## Zymomonas mobilis ZMO0301 – PepSY-associated TM helix domain protein

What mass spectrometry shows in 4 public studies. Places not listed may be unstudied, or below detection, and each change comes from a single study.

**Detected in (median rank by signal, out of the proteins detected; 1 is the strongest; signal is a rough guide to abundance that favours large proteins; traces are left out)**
• cultured cells  rank 1100 of 1700 (1 study)

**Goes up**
• minimal vs rich medium, anaerobic, stationary phase [Zymomonas mobilis ZM4 cells grown in minimal medium with glucose vs Zymomonas mobilis ZM4 cells grown in rich medium with glucose]: quantified only in MMG anaerobic stationary (n=3)

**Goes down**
• oxygen exposure for 120 min vs anaerobic time zero [Zymomonas mobilis ZM4 cultures in minimal glucose medium]: 1.8× (n=3)
• 6 h vs first sample during ammonium-limited shift to N2 fixation [anaerobic minimal-medium cultures of Zymomonas mobilis ZM4 grown on glucose]: 2.4× (n=3)
• 25% hydrolysate vs minimal medium [Zymomonas mobilis ZM4 cultures grown anaerobically]: 1.9× (n=3)
• 50% hydrolysate vs minimal medium [Zymomonas mobilis ZM4 cultures grown anaerobically]: 1.7× (n=3)
• 100% hydrolysate vs minimal medium [Zymomonas mobilis ZM4 cultures grown anaerobically]: 1.5× (n=3)